== Lrrc15 (Leucine-rich repeat-containing protein 15), Mus musculus ==

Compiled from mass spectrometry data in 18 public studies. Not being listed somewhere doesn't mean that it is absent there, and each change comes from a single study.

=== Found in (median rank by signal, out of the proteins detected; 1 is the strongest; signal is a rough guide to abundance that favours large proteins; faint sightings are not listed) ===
• forepaw — rank 860 of 3500 (1 study)
• skin — rank 950 of 2700 (3 studies, 390 to 1100)
• back skin — rank 2000 of 3600 (1 study)
• E0771 cells — rank 3400 of 6000 (1 study)
• fibroblasts — rank 4000 of 7900 (1 study)
• paw skin — rank 4100 of 6900 (2 studies, 3700 to 4500)
• embryonic stem cells — rank 5000 of 7700 (2 studies, 4800 to 5200)

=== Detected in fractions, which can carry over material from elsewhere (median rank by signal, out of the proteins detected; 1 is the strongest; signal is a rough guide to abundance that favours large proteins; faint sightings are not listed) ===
• embryonic stem cells, cell surface — rank 180 of 1000 (1 study)
• E0771 LM2 cells, plasma membrane — rank 660 of 3300 (1 study)
• dental epithelium, nucleus — rank 570 of 2000 (1 study)

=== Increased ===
• CYLD-deficient vs wild-type, day 3 of reprogramming, in mouse embryonic fibroblasts and early iPSC colonies during reprogramming with Yamanaka factors: 2.2× (n=3)
• Foxn1 overexpression vs GFP control, both in normoxia, in cultured mouse keratinocytes co-cultured with dermal fibroblasts: 6.2×
• Foxn1 overexpression vs GFP control, both in hypoxia, in cultured mouse keratinocytes co-cultured with dermal fibroblasts: 4.3×
• Tmed6 knockdown vs control, in mouse MIN6 pancreatic beta-cells: 1.9× (n=4)
• cligosiban vs vehicle gel, both with imiquimod, in back skin of adult mice: 1.5× (n=6)

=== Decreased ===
• adenine-induced chronic kidney disease vs control diet, both vehicle-treated, in tibial cortical bone of adult male C57BL/6JCrl mice with bone marrow removed: 2.1× (n=5)
• day 3 vs day 0 of reprogramming, wild-type, in mouse embryonic fibroblasts and early iPSC colonies during reprogramming with Yamanaka factors: 2.2× (n=3)
• imiquimod with vehicle gel vs vehicle gel only, in back skin of adult mice: 9.1× (n=6)